Canis lupus CLU (Clusterin)

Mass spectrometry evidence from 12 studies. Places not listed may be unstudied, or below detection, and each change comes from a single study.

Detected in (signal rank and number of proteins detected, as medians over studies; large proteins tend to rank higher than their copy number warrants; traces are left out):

cerebrospinal fluid	#6 of 1000 (1 study)
mammary tumor	#67 of 2000 (1 study)
blood plasma	#37 of 220 (1 study)
MDCK cells (Canis lupus familiaris with Influenza A virus)	#140 of 1300 (1 study)
SI-6 cells (Canis lupus familiaris with Influenza A virus)	#210 of 1300 (1 study)
mammary gland stroma	#80 of 160 (1 study)
endothelial colony-forming cells	#1800 of 7200 (1 study)

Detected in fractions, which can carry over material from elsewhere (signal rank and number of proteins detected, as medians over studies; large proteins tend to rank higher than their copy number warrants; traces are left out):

cerebrospinal fluid, SEC fraction 4	#3 of 1100 (1 study)
cerebrospinal fluid, extracellular vesicles	#4 of 670 (2 studies, 3 to 4)
cerebrospinal fluid, SEC fraction 5	#5 of 1200 (1 study)
cerebrospinal fluid, depleted of abundant proteins	#5 of 1100 (1 study)
MDCK cells, extracellular vesicles	#12 of 680 (2 studies, 3 to 20)
blood serum, depleted of abundant proteins	#29 of 370 (1 study)
adipose-derived mesenchymal stem cells, culture medium	#95 of 770 (1 study)

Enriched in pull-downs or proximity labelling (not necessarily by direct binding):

claudin 10b pull-down vs GFP alone [anti-GFP pull-downs from MDCK-C7 cells expressing tagged human claudins or GFP]: 10× (n=4)
claudin 12 pull-down vs GFP alone [anti-GFP pull-downs from MDCK-C7 cells expressing tagged human claudins or GFP]: 4.1× (n=4)
claudin 16 pull-down vs GFP alone [anti-GFP pull-downs from MDCK-C7 cells expressing tagged human claudins or GFP]: 2.6× (n=3)
claudin 18.2 pull-down vs GFP alone [anti-GFP pull-downs from MDCK-C7 cells expressing tagged human claudins or GFP]: 3.3× (n=4)
claudin 5 pull-down vs GFP alone [anti-GFP pull-downs from MDCK-C7 cells expressing tagged human claudins or GFP]: 3.6× (n=4)